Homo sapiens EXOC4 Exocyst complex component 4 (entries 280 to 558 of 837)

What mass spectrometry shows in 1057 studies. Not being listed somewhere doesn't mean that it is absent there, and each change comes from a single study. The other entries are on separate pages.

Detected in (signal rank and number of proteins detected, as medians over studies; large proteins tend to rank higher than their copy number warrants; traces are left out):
• iPSC-derived astrocytes	rank 2000 of 6800 (4 studies, 1900 to 2200)
• mesenchymal stem cells	rank 1700 of 4800 (4 studies, 840 to 2100)
• lung microvascular endothelial cells	rank 1600 of 4600 (1 study)
• exocrine pancreas parenchyma	rank 1200 of 2500 (1 study)
• B cells	rank 1700 of 4900 (2 studies)
• MCF-7 cells	rank 1900 of 5900 (23 studies, middle half 1200 to 2300)
• ERα-CALUX cells	rank 1700 of 4700 (1 study)
• tear fluid	rank 1400 of 3200 (2 studies, 730 to 2100)
• ES-2 cells	rank 1700 of 4800 (1 study)
• EA.hy926 cells	rank 2200 of 7900 (2 studies, 2100 to 2200)
• A1847 cells	rank 1600 of 4400 (1 study)
• HFF-1 cells	rank 1700 of 4700 (4 studies, 1100 to 2200)
• esophagus	rank 1700 of 4600 (4 studies, 1300 to 2500)
• pancreas	rank 1900 of 6200 (3 studies, 1900 to 2300)
• H460 cells	rank 2000 of 6500 (1 study)
• RKO cells	rank 1800 of 5600 (8 studies, middle half 1600 to 2000)
• OKF6/TERT1 cells	rank 1600 of 4100 (1 study)
• OE33 cells	rank 1700 of 4600 (2 studies, 820 to 2500)
• WM239A cells	rank 2100 of 7200 (1 study)
• A549-ACE2 cells	rank 1900 of 5700 (3 studies, 1300 to 2500)
• Merkel cell carcinoma xenograft tumor (Homo sapiens with Mus musculus)	rank 2600 of 11000 (1 study)
• nasal epithelium ALI culture (Homo sapiens with Severe acute respiratory syndrome coronavirus 2)	rank 1600 of 4300 (1 study)
• A431 cells	rank 2200 of 7900 (3 studies, 2200 to 2400)
• nasal epithelium ALI culture	rank 1600 of 4300 (1 study)
• A549-ACE2 cells (Homo sapiens with Severe acute respiratory syndrome coronavirus 2)	rank 1900 of 5700 (3 studies, 1400 to 2600)
• epidermis of skin equivalent	rank 1500 of 3700 (1 study)
• SW1990 cells	rank 2100 of 7000 (1 study)
• HT-29 cells	rank 2200 of 7500 (5 studies, 1400 to 3100)
• heart left ventricle	rank 2100 of 6800 (2 studies, 1700 to 2400)
• UPMD2 cells	rank 1400 of 3200 (1 study)
• pancreatic duct-like organoids	rank 1800 of 5200 (2 studies, 1600 to 2100)
• SUM159PT cells	rank 1900 of 5600 (5 studies, 730 to 3100)
• BT-20 cells	rank 2000 of 6000 (2 studies, 1600 to 2300)
• dental pulp stem cells	rank 1700 of 4400 (1 study)
• H292 cells	rank 1000 of 1700 (1 study)
• K562 cells	rank 2000 of 6200 (20 studies, middle half 1600 to 2500)
• A-498 cells	rank 1900 of 5300 (2 studies, 1600 to 2200)
• skin fibroblasts	rank 1600 of 4100 (9 studies, middle half 1300 to 1900)
• KURAMOCHI cells	rank 1800 of 5100 (1 study)
• HCA2 fibroblasts	rank 1100 of 2000 (1 study)
• lung	rank 1900 of 5300 (6 studies, 1400 to 2300)
• vertebra bone marrow	rank 1900 of 5400 (1 study)
• pancreatic islets	rank 1900 of 5800 (2 studies, 1200 to 2700)
• low-grade serous ovarian carcinoma cell lines	rank 1900 of 5500 (1 study)
• HEK293A cells	rank 1700 of 4400 (1 study)
• KYSE-270 cells	rank 2300 of 8300 (1 study)
• PSN1 cells	rank 2400 of 8900 (1 study)
• UPMM2 cells	rank 1400 of 3000 (1 study)
• A673 cells	rank 2000 of 5900 (2 studies, 1600 to 2400)
• bone marrow mesenchymal stromal cells	rank 1800 of 4800 (2 studies, 1400 to 2200)
• retinal pigment epithelium	rank 2200 of 7100 (1 study)
• HT-1080 cells	rank 1800 of 5000 (5 studies, 1700 to 2900)
• HEK293T cells (Homo sapiens with Severe acute respiratory syndrome coronavirus 2)	rank 1900 of 5200 (1 study)
• Huh7 cells (Homo sapiens with SARS coronavirus)	rank 2100 of 6500 (1 study)
• HUVEC-CS cells	rank 2000 of 5900 (1 study)
• LN-18 cells	rank 1200 of 2300 (1 study)
• 92-1 cells	rank 1400 of 2900 (1 study)
• midbrain organoids	rank 1700 of 4400 (2 studies, 1200 to 2200)
• iPSC-derived cardiomyocytes	rank 2000 of 6100 (6 studies, 1400 to 2600)
• coronary artery smooth muscle cells	rank 1600 of 3600 (2 studies, 1400 to 1800)
• astrocytes	rank 1700 of 4000 (3 studies, 1600 to 1900)
• MDA-MB-435 cells	rank 1200 of 2000 (1 study)
• paraganglioma	rank 1500 of 3500 (1 study)
• LNCaP cells	rank 2100 of 6100 (6 studies, 1400 to 3100)
• C-28/I2 cells	rank 1600 of 3800 (1 study)
• Patu-T cells	rank 1400 of 2800 (1 study)
• OECM-1 cells	rank 2200 of 6700 (1 study)
• CaOV3 cells	rank 1900 of 5000 (1 study)
• H1792 cells	rank 1400 of 2900 (1 study)
• AMO-1 cells	rank 1900 of 5300 (1 study)
• substantia nigra	rank 1900 of 5000 (2 studies, 1800 to 1900)
• N/TERT keratinocytes	rank 1800 of 4700 (1 study)
• dentate gyrus	rank 1900 of 4900 (1 study)
• monocytes (Homo sapiens with Zika virus)	rank 1400 of 2800 (1 study)
• MD55A3 cells	rank 2300 of 7700 (1 study)
• LX-2 cells	rank 2300 of 7300 (2 studies, 2000 to 2600)
• kidney	rank 1700 of 4200 (4 studies, 1200 to 2600)
• astrocytes (Homo sapiens with Severe acute respiratory syndrome coronavirus 2)	rank 2000 of 5600 (1 study)
• blood neutrophils	rank 1700 of 4000 (5 studies, 1400 to 2000)
• Panc-1 cells	rank 2200 of 6600 (5 studies, 1800 to 3500)
• stem cell-derived cardiomyocyte aggregates	rank 1700 of 4000 (1 study)
• skin	rank 1600 of 3700 (7 studies, 740 to 2500)
• SW480 and SW620 cells	rank 1600 of 3700 (1 study)
• olfactory bulb	rank 1600 of 3300 (1 study)
• low-grade serous ovarian cancer cells	rank 1600 of 3400 (1 study)
• OPM-2 cells	rank 2400 of 8100 (1 study)
• umbilical vein endothelial cells	rank 2000 of 5600 (4 studies, 1900 to 3300)
• Calu-3 cells	rank 2300 of 7400 (2 studies, 2000 to 2700)
• kidney organoids	rank 1800 of 4200 (1 study)
• iPSC-derived macrophages	rank 1800 of 4500 (4 studies, 1600 to 2000)
• liver metastasis	rank 2300 of 7000 (1 study)
• RPTEC/TERT1 cells	rank 1600 of 3300 (2 studies)
• peripheral blood leukocytes	rank 1700 of 4100 (1 study)
• subcutaneous adipose tissue	rank 1900 of 4800 (2 studies, 1100 to 2600)
• AGS cells	rank 2000 of 5300 (3 studies, 1800 to 2500)
• Jurkat cells	rank 2200 of 6500 (13 studies, middle half 1900 to 2600)
• oral squamous cell carcinoma	rank 1800 of 4600 (1 study)
• iPS cells	rank 1700 of 3800 (4 studies, 1000 to 2700)
• 2-cell embryo	rank 2100 of 6100 (1 study)
• T-REx-293 cells	rank 2300 of 7100 (2 studies, 1400 to 3200)
• SK-N-BE(2) cells	rank 2200 of 6600 (2 studies, 2000 to 2500)
• leukemic stem/progenitor cells	rank 2400 of 7800 (1 study)
• keratinocytes	rank 1800 of 4100 (6 studies, 990 to 2200)
• LM3 cells	rank 2000 of 5300 (1 study)
• blastocyst	rank 2100 of 5800 (1 study)
• brown adipocytes	rank 1500 of 3100 (1 study)
• Huh1 cells	rank 2100 of 5900 (2 studies, 960 to 3300)
• ovarian carcinoma	rank 1800 of 4400 (1 study)
• decidua	rank 1200 of 1900 (1 study)
• mobilized peripheral blood CD34+ cells	rank 2500 of 8300 (1 study)
• K029A cells	rank 2300 of 6600 (1 study)
• colon	rank 1800 of 4400 (4 studies, 1700 to 2500)
• A549 cells (Homo sapiens with Severe acute respiratory syndrome coronavirus 2)	rank 1800 of 4100 (4 studies, 1500 to 3000)
• middle temporal gyrus	rank 1600 of 3200 (1 study)
• telencephalic organoids	rank 2100 of 5900 (1 study)
• pelvis bone marrow	rank 2100 of 5500 (1 study)
• MNT-1 cells	rank 2100 of 5800 (2 studies, 1600 to 2700)
• induced hepatocytes	rank 2200 of 5900 (1 study)
• AML cells	rank 2100 of 5800 (4 studies, 1100 to 4000)
• HEK293 cells	rank 2300 of 6800 (36 studies, middle half 1700 to 2800)
• SK-N-BE(2) cells (Homo sapiens with Human alphaherpesvirus 3)	rank 2100 of 5600 (1 study)
• U2OS cells	rank 2200 of 5900 (16 studies, middle half 1800 to 2500)
• hTERT RPE-1 cells	rank 2400 of 7100 (3 studies, 1100 to 2400)
• myoblasts (Homo sapiens with Zika virus)	rank 1600 of 3300 (1 study)
• granulosa cells	rank 1900 of 4600 (3 studies, 1900 to 2000)
• 143B cells	rank 1900 of 4500 (1 study)
• thyroid gland	rank 1800 of 4100 (2 studies, 1300 to 2300)
• KGN cells	rank 1800 of 4100 (3 studies, 1200 to 2000)
• adrenal gland	rank 2300 of 6300 (3 studies, 1400 to 2800)
• A375 cells	rank 2200 of 6000 (13 studies, middle half 1800 to 2500)
• epidermis	rank 1400 of 2400 (2 studies, 1300 to 1500)
• MM.1S cells	rank 2200 of 5900 (7 studies, 1000 to 2800)
• MCF10A cells	rank 1900 of 4500 (10 studies, middle half 1500 to 2100)
• soleus muscle	rank 2000 of 4700 (2 studies, 1000 to 2900)
• SKOV3-IP1 cells	rank 2300 of 6300 (1 study)
• colon mucosa	rank 2000 of 4600 (2 studies, 1900 to 2000)
• glioblastoma tumor	rank 1600 of 3100 (1 study)
• Expi293F cells	rank 1700 of 3400 (1 study)
• blood	rank 1700 of 3400 (1 study)
• brain	rank 2100 of 5100 (3 studies, 1200 to 2300)
• prostate tumor orthograft (Homo sapiens with Mus musculus)	rank 1600 of 3000 (1 study)
• SQ20B cells	rank 1700 of 3200 (1 study)
• MDA-MB-231 cells	rank 2100 of 5300 (26 studies, middle half 1700 to 2500)
• prostate cancer organoids	rank 2500 of 7100 (1 study)
• germinal vesicle oocytes	rank 2300 of 6000 (1 study)
• astrocytes (Homo sapiens with Human immunodeficiency virus 1 with Severe acute respiratory syndrome coronavirus 2)	rank 2200 of 5600 (1 study)
• ACH-3P cells	rank 1500 of 2600 (1 study)
• meibomian gland carcinoma cells	rank 1800 of 3800 (1 study)
• NCI-H1975 cells	rank 2200 of 5500 (2 studies, 1900 to 2400)
• myoblasts	rank 1700 of 3400 (1 study)
• MV4-11 cells	rank 2400 of 6300 (6 studies, 1200 to 3700)
• neutrophils	rank 1700 of 3200 (3 studies, 1400 to 2000)
• GP2d cells	rank 2300 of 6200 (1 study)
• colorectal adenoma	rank 2100 of 5200 (2 studies, 1900 to 2300)
• SK-OV-3 cells	rank 2100 of 4900 (2 studies, 2000 to 2100)
• CD34+ bone marrow cells	rank 1900 of 4100 (1 study)
• craniopharyngioma	rank 1800 of 3600 (1 study)
• cholangiocytes	rank 2600 of 7500 (1 study)
• Purkinje cells	rank 1700 of 3400 (1 study)
• SNU-387 cells	rank 2400 of 6300 (2 studies, 2300 to 2400)
• hCMEC/D3 cells	rank 2200 of 5500 (2 studies)
• THP-1 macrophages	rank 2200 of 5500 (7 studies, 730 to 3200)
• exocrine pancreas	rank 2300 of 5800 (2 studies, 2000 to 2600)
• skin organoid epidermis	rank 2500 of 7100 (1 study)
• prostate cancer cells	rank 3000 of 9600 (1 study)
• SK-MEL-147 cells	rank 2700 of 8000 (1 study)
• peripheral blood AML blasts	rank 2300 of 5500 (1 study)
• Caco-2 cells	rank 2100 of 4900 (6 studies, 810 to 3300)
• sensorimotor cortex	rank 1700 of 3200 (1 study)
• thoracic aorta	rank 2500 of 6800 (1 study)
• cardiac fibroblasts	rank 1700 of 3200 (2 studies, 1400 to 2000)
• THP-1 cells	rank 2300 of 5900 (13 studies, middle half 2200 to 2600)
• RD cells	rank 2700 of 7700 (2 studies, 2100 to 3300)
• MKN45 cells	rank 1500 of 2400 (1 study)
• dermal fibroblasts	rank 2300 of 5700 (9 studies, middle half 1900 to 2600)
• brainstem	rank 1900 of 4000 (1 study)
• brain organoids (Homo sapiens with Oropouche virus)	rank 2200 of 5200 (1 study)
• SW620 cells	rank 2500 of 6700 (4 studies, 1200 to 3000)
• microglia	rank 2600 of 7200 (1 study)
• liver spheroids	rank 2400 of 5900 (1 study)
• embryonic stem cells	rank 2600 of 7200 (5 studies, 1100 to 3700)
• HMy2.C1R cells	rank 2700 of 7700 (1 study)
• lung tumor	rank 2100 of 4700 (5 studies, 1100 to 2500)
• articular chondrocytes	rank 2600 of 7200 (1 study)
• NCI-H292 cells	rank 1400 of 2000 (1 study)
• iPSC-derived dopaminergic neurons	rank 2900 of 8800 (1 study)
• BT40 cells	rank 2100 of 4600 (1 study)
• JeKo-1 cells	rank 2300 of 5500 (1 study)
• RMG-1 cells	rank 1600 of 2500 (1 study)
• OVCAR-3 cells	rank 2900 of 8700 (2 studies, 1800 to 4000)
• chronic lymphocytic leukemia cells	rank 1800 of 3400 (2 studies, 1600 to 2100)
• cardiac organoids	rank 2200 of 5000 (2 studies, 2000 to 2400)
• metastatic pancreatic ductal adenocarcinoma tumor	rank 2600 of 7000 (1 study)
• HBLAK cells	rank 1500 of 2400 (1 study)
• myospheres	rank 1600 of 2500 (1 study)
• neuroepithelial stem cells	rank 1800 of 3200 (1 study)
• podocytes	rank 1700 of 2900 (1 study)
• temporal lobe	rank 1900 of 3800 (1 study)
• DU145 cells	rank 2500 of 6200 (2 studies, 2100 to 2800)
• limbal epithelial stem cells	rank 2000 of 4100 (1 study)
• peripheral blood leukemia cells	rank 2400 of 5600 (3 studies, 2200 to 2600)
• iPSC-derived midbrain progenitor cells	rank 2600 of 6700 (1 study)
• MEG-01 cells	rank 2700 of 7300 (2 studies, 2100 to 3300)
• NBL-S cells	rank 2000 of 3900 (1 study)
• left atrium	rank 2300 of 5300 (1 study)
• HEK293T cells	rank 2400 of 5600 (37 studies, middle half 1800 to 2800)
• IGROV1 cells	rank 2300 of 5200 (1 study)
• fibroblasts (Homo sapiens with Human betaherpesvirus 5)	rank 2700 of 6900 (1 study)
• WaGa cells (Homo sapiens with Merkel cell polyomavirus)	rank 2100 of 4200 (1 study)
• iris	rank 1700 of 2800 (1 study)
• patient-derived tumoroids	rank 2600 of 6600 (1 study)
• skeletal muscle	rank 2200 of 4900 (2 studies, 1600 to 2900)
• lung adenocarcinoma cells	rank 2700 of 7100 (2 studies, 2000 to 3500)
• DLD-1 cells	rank 2600 of 6600 (5 studies, 1900 to 3400)
• BLM cells	rank 2800 of 7700 (1 study)
• CFPAC-1 cells	rank 1600 of 2300 (1 study)
• RCC4 cells	rank 2600 of 6300 (1 study)
• fibroblastic foci	rank 1700 of 2700 (1 study)
• cerebellum	rank 2000 of 3700 (5 studies, 1800 to 2700)
• colorectal tumor	rank 2600 of 6100 (3 studies, 1400 to 3100)
• VCaP cells	rank 2600 of 6300 (2 studies, 1500 to 3700)
• double-positive cells	rank 2500 of 5800 (1 study)
• THP-1 cells (Homo sapiens with Semliki Forest virus)	rank 2300 of 4900 (1 study)
• SU.86.86 cells	rank 2900 of 7900 (1 study)
• SiHa cells (Homo sapiens with Human papillomavirus type 16)	rank 2100 of 3900 (1 study)
• monocytes	rank 1900 of 3400 (2 studies, 1500 to 2300)
• neurons	rank 2500 of 5800 (1 study)
• NT2-D1 cells	rank 2300 of 4800 (1 study)
• cultured adipocytes	rank 2500 of 6000 (1 study)
• NCH82 cells	rank 1700 of 2600 (1 study)
• HepG2 cells	rank 2600 of 6200 (19 studies, middle half 2100 to 3400)
• gingival crevicular fluid (Homo sapiens with microbial community)	rank 1600 of 2500 (1 study)
• Hs 766T cells	rank 1700 of 2700 (1 study)
• skull bone marrow	rank 2200 of 4300 (1 study)
• pelvis	rank 2400 of 5400 (1 study)
• HAP1 cells	rank 2800 of 7100 (10 studies, middle half 1900 to 3300)
• placental villi (Homo sapiens with Zika virus)	rank 1900 of 3200 (1 study)
• MDA-MB-415 cells	rank 2100 of 4000 (1 study)
• pancreatic stellate cells	rank 2200 of 4200 (1 study)
• Huh7 cells	rank 2900 of 7400 (9 studies, middle half 2800 to 3200)
• carotid atherosclerotic plaque	rank 2200 of 4400 (1 study)
• HMC3 cells	rank 3000 of 8100 (2 studies, 1800 to 4200)
• iPSC-derived midbrain dopaminergic neurons	rank 2800 of 6800 (2 studies, 2600 to 2900)
• colon submucosa/wall	rank 1800 of 3000 (1 study)
• naive T cells	rank 2500 of 5400 (1 study)
• NCI-H2030 cells	rank 2500 of 5600 (2 studies, 2500 to 2600)
• IMR-90 cells	rank 2900 of 7500 (1 study)
• right atrium	rank 2400 of 5200 (2 studies, 2100 to 2700)
• Huh7 cells (Homo sapiens with Severe acute respiratory syndrome coronavirus 2)	rank 2900 of 7600 (1 study)
• neural stem cell spheroids	rank 1700 of 2600 (1 study)
• KM12 cells	rank 2500 of 5500 (2 studies)
• memory T cells	rank 2500 of 5500 (1 study)
• diffuse intrinsic pontine glioma cells	rank 2000 of 3300 (1 study)
• H226 cells	rank 1900 of 3100 (1 study)
• WI-38 cells	rank 1700 of 2500 (1 study)
• VM-Cub-1 cells	rank 1700 of 2400 (1 study)
• N/TERT-1 keratinocytes	rank 2800 of 6900 (1 study)
• pheochromocytoma cells	rank 2100 of 3600 (1 study)
• 293T cells (Homo sapiens with Severe acute respiratory syndrome coronavirus 2)	rank 3000 of 7600 (1 study)
• skin tumor	rank 2800 of 6500 (1 study)
• JHOC-5 cells	rank 2800 of 6900 (2 studies, 2700 to 2900)
• pancreatic tumor epithelium	rank 1900 of 3200 (1 study)
• cortical plate	rank 1700 of 2600 (1 study)
• MKL-1 cells (Homo sapiens with Merkel cell polyomavirus)	rank 2100 of 3900 (1 study)
• pancreatic ductal adenocarcinoma xenograft (Homo sapiens with Mus musculus)	rank 1800 of 2800 (1 study)
• MIA PaCa-2 cells	rank 2700 of 6100 (7 studies, 1200 to 3400)
• AC16 cells	rank 2800 of 6500 (2 studies, 2500 to 3100)
• 293T cells	rank 3000 of 7600 (1 study)
• LNCaP AI cells	rank 2800 of 6700 (1 study)
• bronchoalveolar lavage fluid	rank 2300 of 4600 (1 study)
• Flp-In 293 cells	rank 3000 of 7700 (1 study)
• LGG275 astrocytoma cells	rank 2500 of 5300 (1 study)
• LS174T cells	rank 2400 of 4700 (2 studies, 2300 to 2400)
• KM12SM cells	rank 2800 of 6700 (1 study)
• visceral adipose tissue	rank 1700 of 2500 (1 study)
• PL45 cells	rank 1700 of 2500 (1 study)
• NLF cells	rank 2100 of 3600 (1 study)
• HCT116 cells	rank 2800 of 6300 (21 studies, middle half 2300 to 3700)
• MelJuSo cells	rank 2900 of 6700 (1 study)